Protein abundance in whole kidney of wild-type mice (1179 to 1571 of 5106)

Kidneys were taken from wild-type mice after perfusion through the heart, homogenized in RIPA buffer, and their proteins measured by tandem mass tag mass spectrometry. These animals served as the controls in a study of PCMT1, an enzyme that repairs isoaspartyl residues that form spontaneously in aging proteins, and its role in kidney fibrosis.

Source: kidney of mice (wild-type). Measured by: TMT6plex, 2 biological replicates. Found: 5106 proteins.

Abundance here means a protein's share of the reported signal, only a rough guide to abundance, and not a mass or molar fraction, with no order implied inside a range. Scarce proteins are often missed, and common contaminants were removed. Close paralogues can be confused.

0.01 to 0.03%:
* A1cf (APOBEC1 complementation factor)
* Abcb8 (Mitochondrial potassium channel ATP-binding subunit)
* Abhd11 (sn-1-specific diacylglycerol lipase ABHD11)
* Abhd16a (Phosphatidylserine lipase ABHD16A)
* Acaa1b (3-ketoacyl-CoA thiolase B, peroxisomal)
* Acat2 (Acetyl-CoA acetyltransferase, cytosolic)
* Acbd3 (Golgi resident protein GCP60)
* Acot12 (Acetyl-coenzyme A thioesterase)
* Acot9 (Acyl-coenzyme A thioesterase 9, mitochondrial)
* Acsl5 (Long-chain-fatty-acid--CoA ligase 5)
* Acyp2 (Acylphosphatase-2)
* Afdn (Afadin)
* Afg1l (AFG1-like ATPase)
* Aif1l (Allograft inflammatory factor 1-like)
* Ak1 (Adenylate kinase isoenzyme 1)
* Aldoc (Fructose-bisphosphate aldolase C)
* Alg5 (Dolichyl-phosphate beta-glucosyltransferase)
* Ambp (Protein AMBP)
* Amdhd2 (N-acetylglucosamine-6-phosphate deacetylase)
* Amn (Protein amnionless)
* Anp32a (Acidic leucine-rich nuclear phosphoprotein 32 family member A)
* Anp32b (Acidic leucine-rich nuclear phosphoprotein 32 family member B)
* Apex1 (DNA repair nuclease/redox regulator APEX1)
* Appl1 (DCC-interacting protein 13-alpha)
* Arf6 (ADP-ribosylation factor 6)
* Arfgef1 (Brefeldin A-inhibited guanine nucleotide-exchange protein 1)
* Arfgef2 (Brefeldin A-inhibited guanine nucleotide-exchange protein 2)
* Arhgdib (Rho GDP-dissociation inhibitor 2)
* Arl1 (ADP-ribosylation factor-like protein 1)
* Arl6ip1 (ADP-ribosylation factor-like protein 6-interacting protein 1)
* Arl6ip5 (PRA1 family protein 3)
* Arl8b (ADP-ribosylation factor-like protein 8B)
* Arpc5l (Actin-related protein 2/3 complex subunit 5-like protein)
* Arrb1 (Beta-arrestin-1)
* Arsb (Arylsulfatase B)
* Asah1 (Acid ceramidase)
* Atad1 (Outer mitochondrial transmembrane helix translocase)
* Atp11a (Phospholipid-transporting ATPase IH)
* Atp1a4 (Sodium/potassium-transporting ATPase subunit alpha-4)
* Atp1b3 (Sodium/potassium-transporting ATPase subunit beta-3)
* Atp2b1 (Plasma membrane calcium-transporting ATPase 1)
* Atp6v0d2 (V-type proton ATPase subunit d 2)
* Atp6v1c2 (V-type proton ATPase subunit C 2)
* Atp6v1f (V-type proton ATPase subunit F)
* Atxn10 (Ataxin-10)
* Bcap31 (B-cell receptor-associated protein 31)
* Bckdhb (2-oxoisovalerate dehydrogenase subunit beta, mitochondrial)
* Blvrb (Flavin reductase (NADPH))
* Ca12 (Carbonic anhydrase 12)
* Ca14 (Carbonic anhydrase 14)
* Cab39 (Calcium-binding protein 39)
* Cab39l (Calcium-binding protein 39-like)
* Camk2d (Calcium/calmodulin-dependent protein kinase type II subunit delta)
* Capza2 (F-actin-capping protein subunit alpha-2)
* Cbs (Cystathionine beta-synthase)
* Ccar1 (Cell division cycle and apoptosis regulator protein 1)
* Ccdc47 (PAT complex subunit CCDC47)
* Ccdc90b (Coiled-coil domain-containing protein 90B, mitochondrial)
* Cd2ap (CD2-associated protein)
* Cdc42 (Cell division control protein 42 homolog)
* Cdhr2 (Cadherin-related family member 2)
* Ces2c (Acylcarnitine hydrolase)
* Chchd6 (MICOS complex subunit Mic25)
* Chd4 (Chromodomain-helicase-DNA-binding protein 4)
* Cisd3 (CDGSH iron-sulfur domain-containing protein 3, mitochondrial)
* Ckap5 (Cytoskeleton-associated protein 5)
* Ckb (Creatine kinase B-type)
* Clpx (ATP-dependent clpX-like chaperone, mitochondrial)
* Cnn2 (Calponin-2)
* Cnot1 (CCR4-NOT transcription complex subunit 1)
* Coasy (Bifunctional coenzyme A synthase)
* Cobll1 (Cordon-bleu protein-like 1)
* Cog1 (Conserved oligomeric Golgi complex subunit 1)
* Copg2 (Coatomer subunit gamma-2)
* Cops5 (COP9 signalosome complex subunit 5)
* Coq8a (Atypical kinase COQ8A, mitochondrial)
* Coro1a (Coronin-1A)
* Coro7 (Coronin-7)
* Cox7c (Cytochrome c oxidase subunit 7C, mitochondrial)
* Cp (Ceruloplasmin)
* Cpm (Carboxypeptidase M)
* Cpne1 (Copine-1)
* Crk (Adapter molecule crk)
* Csnk2b (Casein kinase II subunit beta)
* Cyp4a10 (Cytochrome P450 4A10)
* Dap3 (Small ribosomal subunit protein mS29)
* Dbnl (Drebrin-like protein)
* Dcps (m7GpppX diphosphatase)
* Ddx6 (Probable ATP-dependent RNA helicase DDX6)
* Diaph1 (Protein diaphanous homolog 1)
* Dido1 (Death-inducer obliterator 1)
* Dpp7 (Dipeptidyl peptidase 2)
* Dpyd (Dihydropyrimidine dehydrogenase [NADP(+)])
* Dpysl3 (Dihydropyrimidinase-related protein 3)
* Drg1 (Developmentally-regulated GTP-binding protein 1)
* Dtymk (Thymidylate kinase)
* Dynll2 (Dynein light chain 2, cytoplasmic)
* Eci2 (Enoyl-CoA delta isomerase 2)
* Egf (Pro-epidermal growth factor)
* Ehd3 (EH domain-containing protein 3)
* Eif2a (Eukaryotic translation initiation factor 2A)
* Eif3g (Eukaryotic translation initiation factor 3 subunit G)
* Eif3i (Eukaryotic translation initiation factor 3 subunit I)
* Eif3m (Eukaryotic translation initiation factor 3 subunit M)
* Eloc (Elongin-C)
* Emc7 (Endoplasmic reticulum membrane protein complex subunit 7)
* Endog (Endonuclease G, mitochondrial)
* Enpp3 (Ectonucleotide pyrophosphatase/phosphodiesterase family member 3)
* Epb41 (Protein 4.1)
* Eps8 (Epidermal growth factor receptor kinase substrate 8)
* Ermp1 (Endoplasmic reticulum metallopeptidase 1)
* Esyt1 (Extended synaptotagmin-1)
* Exoc1 (Exocyst complex component 1)
* Exoc4 (Exocyst complex component 4)
* Exoc7 (Exocyst complex component 7)
* FAM120A (Constitutive coactivator of PPAR-gamma-like protein 1)
* Fam162a (Protein FAM162A)
* Fau (Ubiquitin-like FUBI-ribosomal protein eS30 fusion protein)
* Fbp2 (Fructose-1,6-bisphosphatase isozyme 2)
* Fcgrt (IgG receptor FcRn large subunit p51)
* Fdx1 (Adrenodoxin, mitochondrial)
* Fech (Ferrochelatase, mitochondrial)
* Fermt1 (Fermitin family homolog 1)
* Flii (Protein flightless-1 homolog)
* Fscn1 (Fascin)
* G6pdx (Glucose-6-phosphate 1-dehydrogenase X)
* Gaa (Lysosomal alpha-glucosidase)
* Gak (Cyclin-G-associated kinase)
* Galns (N-acetylgalactosamine-6-sulfatase)
* Galnt11 (Polypeptide N-acetylgalactosaminyltransferase 11)
* Gcnt1 (Beta-1,3-galactosyl-O-glycosyl-glycoprotein beta-1,6-N-acetylglucosaminyltransferase)
* Gfm2 (Ribosome-releasing factor 2, mitochondrial)
* Gmpr (GMP reductase 1)
* Gna13 (Guanine nucleotide-binding protein subunit alpha-13)
* Gnai2 (Guanine nucleotide-binding protein G(i) subunit alpha-2)
* Gnb2 (Guanine nucleotide-binding protein G(I)/G(S)/G(T) subunit beta-2)
* Gng12 (Guanine nucleotide-binding protein G(I)/G(S)/G(O) subunit gamma-12)
* Gns (N-acetylglucosamine-6-sulfatase)
* Gpm6a (Neuronal membrane glycoprotein M6-a)
* Grn (Progranulin)
* Gstt3 (Glutathione S-transferase theta-3)
* Hdhd2 (Haloacid dehalogenase-like hydrolase domain-containing protein 2)
* Hip1r (Huntingtin-interacting protein 1-related protein)
* Hmgcs2 (Hydroxymethylglutaryl-CoA synthase, mitochondrial)
* Hmox2 (Heme oxygenase 2)
* Hnrnpa0 (Heterogeneous nuclear ribonucleoprotein A0)
* Hnrnph1 (Heterogeneous nuclear ribonucleoprotein H)
* Hnrnph2 (Heterogeneous nuclear ribonucleoprotein H2)
* Hpcal1 (Hippocalcin-like protein 1)
* Hsd11b1 (11-beta-hydroxysteroid dehydrogenase 1)
* Hspb1 (Heat shock protein beta-1)
* Hspg2 (Basement membrane-specific heparan sulfate proteoglycan core protein)
* Igfbp7 (Insulin-like growth factor-binding protein 7)
* Ilf2 (Interleukin enhancer-binding factor 2)
* Impdh2 (Inosine-5'-monophosphate dehydrogenase 2)
* Ipo5 (Importin-5)
* Ipo7 (Importin-7)
* Itpa (Inosine triphosphate pyrophosphatase)
* Jup (Junction plakoglobin)
* Klc4 (Kinesin light chain 4)
* Krt19 (Keratin, type I cytoskeletal 19)
* Lgals3bp (Galectin-3-binding protein)
* Lima1 (LIM domain and actin-binding protein 1)
* Lin7c (Protein lin-7 homolog C)
* Lipa (Lysosomal acid lipase/cholesteryl ester hydrolase)
* Lman1 (Protein ERGIC-53)
* Lmnb2 (Lamin-B2)
* Lrp1 (Prolow-density lipoprotein receptor-related protein 1)
* Lyplal1 (Lysophospholipase-like protein 1)
* Lyrm4 (LYR motif-containing protein 4)
* Magoh (Protein mago nashi homolog)
* Man2b1 (Lysosomal alpha-mannosidase)
* Manba (Beta-mannosidase)
* Map2k1 (Dual specificity mitogen-activated protein kinase kinase 1)
* Mapk1 (Mitogen-activated protein kinase 1)
* Mgst1 (Microsomal glutathione S-transferase 1)
* Mipep (Mitochondrial intermediate peptidase)
* Mlycd (Malonyl-CoA decarboxylase, mitochondrial)
* Mmaa (Methylmalonic aciduria type A homolog, mitochondrial)
* Mogs (Mannosyl-oligosaccharide glucosidase)
* Mrpl15 (Large ribosomal subunit protein uL15m)
* Mrpl19 (Large ribosomal subunit protein bL19m)
* Mrpl24 (Large ribosomal subunit protein uL24m)
* Mrpl28 (Large ribosomal subunit protein bL28m)
* Mrpl37 (Large ribosomal subunit protein mL37)
* Mrpl41 (Large ribosomal subunit protein mL41)
* Mrpl44 (Large ribosomal subunit protein mL44)
* Mrpl45 (Large ribosomal subunit protein mL45)
* Mrpl46 (Large ribosomal subunit protein mL46)
* Mrpl49 (Large ribosomal subunit protein mL49)
* Mrps22 (Small ribosomal subunit protein mS22)
* Mrps23 (Small ribosomal subunit protein mS23)
* Mrps27 (Small ribosomal subunit protein mS27)
* Mrps30 (Large ribosomal subunit protein mL65)
* Mrps34 (Small ribosomal subunit protein mS34)
* Mrps35 (Small ribosomal subunit protein mS35)
* Mrps7 (Small ribosomal subunit protein uS7m)
* Mta2 (Metastasis-associated protein MTA2)
* Mtpn (Myotrophin)
* Mtrex (Exosome RNA helicase MTR4)
* Myef2 (Myelin expression factor 2)
* Myo5b (Unconventional myosin-Vb)
* Nap1l1 (Nucleosome assembly protein 1-like 1)
* Nap1l4 (Nucleosome assembly protein 1-like 4)
* Napa (Alpha-soluble NSF attachment protein)
* Napg (Gamma-soluble NSF attachment protein)
* Napsa (Napsin-A)
* Nat8f1 (N-acetyltransferase 8F1)
* Naxd (ATP-dependent (S)-NAD(P)H-hydrate dehydratase)
* Ncln (BOS complex subunit NCLN)
* Ndrg2 (Protein NDRG2)
* Ndrg3 (Protein NDRG3)
* Ndufaf1 (Complex I intermediate-associated protein 30, mitochondrial)
* Ndufaf2 (NADH dehydrogenase [ubiquinone] 1 alpha subcomplex assembly factor 2)
* Ndufaf4 (NADH dehydrogenase [ubiquinone] 1 alpha subcomplex assembly factor 4)
* Ndufaf7 (Protein arginine methyltransferase NDUFAF7, mitochondrial)
* Ndufs4 (NADH dehydrogenase [ubiquinone] iron-sulfur protein 4, mitochondrial)
* Nedd4 (E3 ubiquitin-protein ligase NEDD4)
* Nherf2 (Na(+)/H(+) exchange regulatory cofactor NHE-RF2)
* Nipsnap3b (Protein NipSnap homolog 3B)
* Nln (Neurolysin, mitochondrial)
* Npepl1 (Probable aminopeptidase NPEPL1)
* Nsfl1c (NSFL1 cofactor p47)
* Nsun2 (RNA cytosine C(5)-methyltransferase NSUN2)
* Nt5c (5'(3')-deoxyribonucleotidase, cytosolic type)
* Nt5c3a (Cytosolic 5'-nucleotidase 3A)
* Nt5e (5'-nucleotidase)
* Nudt21 (Cleavage and polyadenylation specificity factor subunit 5)
* Nup210 (Nuclear pore membrane glycoprotein 210)
* Nutf2 (Nuclear transport factor 2)
* Ogdh (2-oxoglutarate dehydrogenase complex component E1)
* Ogt (UDP-N-acetylglucosamine--peptide N-acetylglucosaminyltransferase 110 kDa subunit)
* Ostf1 (Osteoclast-stimulating factor 1)
* Oxsr1 (Serine/threonine-protein kinase OSR1)
* Pafah1b2 (Platelet-activating factor acetylhydrolase IB subunit alpha2)
* Pak2 (Serine/threonine-protein kinase PAK 2)
* Pals1 (Protein PALS1)
* Papss1 (Bifunctional 3'-phosphoadenosine 5'-phosphosulfate synthase 1)
* Parp1 (Poly [ADP-ribose] polymerase 1)
* Pcbp1 (Poly(rC)-binding protein 1)
* Pcna (Proliferating cell nuclear antigen)
* Pdcd10 (Programmed cell death protein 10)
* Pdk1 ([Pyruvate dehydrogenase (acetyl-transferring)] kinase isozyme 1, mitochondrial)
* Pdk2 ([Pyruvate dehydrogenase (acetyl-transferring)] kinase isozyme 2, mitochondrial)
* Pdlim5 (PDZ and LIM domain protein 5)
* Pfas (Phosphoribosylformylglycinamidine synthase)
* Pgp (Glycerol-3-phosphate phosphatase)
* Phpt1 (14 kDa phosphohistidine phosphatase)
* Phyh (Phytanoyl-CoA dioxygenase, peroxisomal)
* Pi4ka (Phosphatidylinositol 4-kinase alpha)
* Pitpnb (Phosphatidylinositol transfer protein beta isoform)
* Pkm (Pyruvate kinase PKM)
* Plaa (Phospholipase A-2-activating protein)
* Plvap (Plasmalemma vesicle-associated protein)
* Pmpcb (Mitochondrial-processing peptidase subunit beta)
* Poldip2 (Polymerase delta-interacting protein 2)
* Ppa2 (Inorganic pyrophosphatase 2, mitochondrial)
* Ppic (Peptidyl-prolyl cis-trans isomerase C)
* Ppm1g (Protein phosphatase 1G)
* Ppp1r7 (Protein phosphatase 1 regulatory subunit 7)
* Ppp6c (Serine/threonine-protein phosphatase 6 catalytic subunit)
* Prdx4 (Peroxiredoxin-4)
* Preb (Guanine nucleotide-exchange factor SEC12)
* Prkag1 (5'-AMP-activated protein kinase subunit gamma-1)
* Prkcd (Protein kinase C delta type)
* Prpf6 (Pre-mRNA-processing factor 6)
* Psmb4 (Proteasome subunit beta type-4)
* Psmd14 (26S proteasome non-ATPase regulatory subunit 14)
* Psmd4 (26S proteasome non-ATPase regulatory subunit 4)
* Ptbp1 (Polypyrimidine tract-binding protein 1)
* Ptcd3 (Small ribosomal subunit protein mS39)
* Ptgr1 (Prostaglandin reductase 1)
* Ptgr3 (Prostaglandin reductase-3)
* Ptpa (Serine/threonine-protein phosphatase 2A activator)
* Ptpn11 (Tyrosine-protein phosphatase non-receptor type 11)
* Ptprf (Receptor-type tyrosine-protein phosphatase F)
* Ptprk (Receptor-type tyrosine-protein phosphatase kappa)
* Rab11fip3 (Rab11 family-interacting protein 3)
* Rab21 (Ras-related protein Rab-21)
* Rab2a (Ras-related protein Rab-2A)
* Rab5c (Ras-related protein Rab-5C)
* Ralb (Ras-related protein Ral-B)
* Rangap1 (Ran GTPase-activating protein 1)
* Rars2 (Probable arginine--tRNA ligase, mitochondrial)
* Rbm25 (RNA-binding protein 25)
* Rbm39 (RNA-binding protein 39)
* Rcc2 (Protein RCC2)
* Renbp (N-acylglucosamine 2-epimerase)
* Rexo2 (Oligoribonuclease, mitochondrial)
* Rigi (Antiviral innate immune response receptor RIG-I)
* Rmdn3 (Regulator of microtubule dynamics protein 3)
* Rnf213 (E3 ubiquitin-protein ligase RNF213)
* Rpl19 (Large ribosomal subunit protein eL19)
* Rpl23 (Large ribosomal subunit protein uL14)
* Rpl28 (Large ribosomal subunit protein eL28)
* Rpl35 (Large ribosomal subunit protein uL29)
* Rpl35a (Large ribosomal subunit protein eL33)
* Rpl37a (Large ribosomal subunit protein eL43)
* Rps10 (Small ribosomal subunit protein eS10)
* Rps14 (Small ribosomal subunit protein uS11)
* Rps28 (Small ribosomal subunit protein eS28)
* Rps5 (Small ribosomal subunit protein uS7)
* Rufy1 (RUN and FYVE domain-containing protein 1)
* Ruvbl1 (RuvB-like 1)
* S100a11 (Protein S100-A11)
* S100g (Protein S100-G)
* Samhd1 (Deoxynucleoside triphosphate triphosphohydrolase SAMHD1)
* Sart3 (Spliceosome associated factor 3, U4/U6 recycling protein)
* Sbds (Ribosome maturation protein SBDS)
* Scfd1 (Sec1 family domain-containing protein 1)
* Scly (Selenocysteine lyase)
* Sdr39u1 (Epimerase family protein SDR39U1)
* Septin11 (Septin-11)
* Serhl (Serine hydrolase-like protein)
* Sf3a1 (Splicing factor 3A subunit 1)
* Sf3a3 (Splicing factor 3A subunit 3)
* Sfxn2 (Sideroflexin-2)
* Sgpl1 (Sphingosine-1-phosphate lyase 1)
* Sh3bgrl (Adapter Sh3bgrl)
* Slc12a7 (Solute carrier family 12 member 7)
* Slc22a1 (Solute carrier family 22 member 1)
* Slc25a35 (Solute carrier family 25 member 35)
* Slc25a45 (Solute carrier family 25 member 45)
* Slc34a1 (Sodium-dependent phosphate transport protein 2A)
* Slc4a1 (Band 3 anion transport protein)
* Slc5a1 (Sodium/glucose cotransporter 1)
* Slc5a10 (Sodium/mannose cotransporter SLC5A10)
* Slc7a8 (Large neutral amino acids transporter small subunit 2)
* Slc8a1 (Sodium/calcium exchanger 1)
* Smagp (Small cell adhesion glycoprotein)
* Smarcc2 (SWI/SNF complex subunit SMARCC2)
* Snrnp70 (U1 small nuclear ribonucleoprotein 70 kDa)
* Snrpd2 (Small nuclear ribonucleoprotein Sm D2)
* Snta1 (Alpha-1-syntrophin)
* Sntb2 (Beta-2-syntrophin)
* Snx12 (Sorting nexin-12)
* Snx3 (Sorting nexin-3)
* Snx7 (Sorting nexin-7)
* Sod3 (Extracellular superoxide dismutase [Cu-Zn])
* Spcs2 (Signal peptidase complex subunit 2)
* Spg7 (Mitochondrial inner membrane m-AAA protease component paraplegin)
* Spryd4 (SPRY domain-containing protein 4)
* Srp54 (Signal recognition particle subunit SRP54)
* Srp68 (Signal recognition particle subunit SRP68)
* Srpra (Signal recognition particle receptor subunit alpha)
* Srprb (Signal recognition particle receptor subunit beta)
* Srrt (Serrate RNA effector molecule homolog)
* Srsf2 (Serine/arginine-rich splicing factor 2)
* Srsf5 (Serine/arginine-rich splicing factor 5)
* Ssbp1 (Single-stranded DNA-binding protein, mitochondrial)
* Ssr1 (Translocon-associated protein subunit alpha)
* Stard5 (StAR-related lipid transfer protein 5)
* Stat1 (Signal transducer and activator of transcription 1)
* Stat3 (Signal transducer and activator of transcription 3)
* Stk38 (Serine/threonine-protein kinase 38)
* Stt3b (Dolichyl-diphosphooligosaccharide--protein glycosyltransferase subunit STT3B)
* Stxbp3 (Syntaxin-binding protein 3)
* Surf4 (Surfeit locus protein 4)
* Svil (Supervillin)
* Syne1 (Nesprin-1)
* Taco1 (Translational activator of cytochrome c oxidase 1)
* Tbc1d13 (TBC1 domain family member 13)
* Tbca (Tubulin-specific chaperone A)
* Tcea1 (Transcription elongation factor A protein 1)
* Tfrc (Transferrin receptor protein 1)
* Thop1 (Thimet oligopeptidase)
* Thumpd1 (THUMP domain-containing protein 1)
* Tial1 (Nucleolysin TIAR)
* Timm13 (Mitochondrial import inner membrane translocase subunit Tim13)
* Tmx2 (Thioredoxin-related transmembrane protein 2)
* Tnpo1 (Transportin-1)
* Tpd52 (Tumor protein D52)
* Tpd52l2 (Tumor protein D54)
* Trip12 (E3 ubiquitin-protein ligase TRIP12)
* Tsn (Translin)
* Txnl1 (Thioredoxin-like protein 1)
* Uba3 (NEDD8-activating enzyme E1 catalytic subunit)
* Ube2d3 (Ubiquitin-conjugating enzyme E2 D3)
* Ube2k (Ubiquitin-conjugating enzyme E2 K)
* Ube2l3 (Ubiquitin-conjugating enzyme E2 L3)
* Ube3a (Ubiquitin-protein ligase E3A)
* Ublcp1 (Ubiquitin-like domain-containing CTD phosphatase 1)
* Uchl5 (Ubiquitin carboxyl-terminal hydrolase isozyme L5)
* Usp4 (Ubiquitin carboxyl-terminal hydrolase 4)
* Usp47 (Ubiquitin carboxyl-terminal hydrolase 47)
* Usp7 (Ubiquitin carboxyl-terminal hydrolase 7)
* Vapb (Vesicle-associated membrane protein-associated protein B)
* Vill (Villin-like protein)
* Vnn1 (Pantetheinase)
* Vps36 (Vacuolar protein-sorting-associated protein 36)
* Xpo7 (Exportin-7)
* Ykt6 (Synaptobrevin homolog YKT6)
* Zmpste24 (CAAX prenyl protease 1 homolog)